hsp-16.2, Heat shock protein hsp-16.2, Caenorhabditis elegans [P06582]

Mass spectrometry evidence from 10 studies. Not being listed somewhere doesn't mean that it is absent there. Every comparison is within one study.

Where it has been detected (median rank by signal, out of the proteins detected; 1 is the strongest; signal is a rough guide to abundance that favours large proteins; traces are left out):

dauer larva  rank 1900 of 3100 (1 study)
whole organism  rank 2200 of 3200 (1 study)
whole body  rank 2900 of 5100 (3 studies, 1200 to 2900)

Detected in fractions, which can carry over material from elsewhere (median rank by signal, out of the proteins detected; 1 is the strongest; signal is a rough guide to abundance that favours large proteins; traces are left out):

whole-animal lysate, insoluble fraction  rank 320 of 2700 (1 study)
whole-animal lysate, soluble fraction  rank 970 of 4000 (1 study)

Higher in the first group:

insoluble protein aggregates from Caenorhabditis elegans | day 6 vs day 0, wild type | quantified only in wt D6 (n=3)
whole adult C. elegans worms | day 15 vs day 1 of adulthood, wild type | 6.8-fold (n=4)
1-day-old adult Caenorhabditis elegans wild-type worms | cisplatin (300 ug/ml, 6 h) vs untreated | 2.5-fold (n=4)
1-day-old adult Caenorhabditis elegans sek-1 mutant worms | cisplatin (300 ug/ml, 6 h) vs untreated, in sek-1 mutants | 3.8-fold (n=4)

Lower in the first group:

whole daf-2(e1370) mutant Caenorhabditis elegans larvae | L3 larvae (exiting dauer) vs dauer larvae | quantified only in dauer (n=3)
insoluble fraction of lysate from non-synchronized hsp-17 deletion Caenorhabditis elegans heated at 37 °C | added Sip1 vs no added chaperone | 2.7-fold (n=4)
whole 4-day-old adult Caenorhabditis elegans EG1285 unc-47p::GFP GABAergic reporter worms | 200 µg/mL silica nanoparticles vs water mock control | 1.9-fold (n=6)

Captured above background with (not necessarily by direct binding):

antiserum co-immunoprecipitations from lysate of mixed-stage Caenorhabditis elegans worms | Hsp16.2 pull-down vs pre-immune serum control, at 20 °C | 160-fold (n=3)
antiserum co-immunoprecipitations from lysate of mixed-stage Caenorhabditis elegans worms | Hsp16.2 pull-down vs pre-immune serum control, at 37 °C | 61-fold (n=3)
anti-amyloid-beta (6E10) immunoprecipitates from lysates of whole Caenorhabditis elegans expressing wrmScarlet in muscle | amyloid-beta 1-42 reporter strain vs wrmScarlet-only control strain, anti-amyloid-beta immunoprecipitation | 24-fold (n=3)
streptavidin pull-downs from young adult Caenorhabditis elegans with transgenes expressed in body wall muscle | UNC-45-miniTurbo proximity labelling vs UNC-45-FLAG negative control | 3.4-fold (n=5)
streptavidin pull-downs from young adult Caenorhabditis elegans with transgenes expressed in body wall muscle | UNC-45-miniTurbo proximity labelling vs muscle cytosolic TurboID | quantified only in UNC-45 miniTurbo (n=5)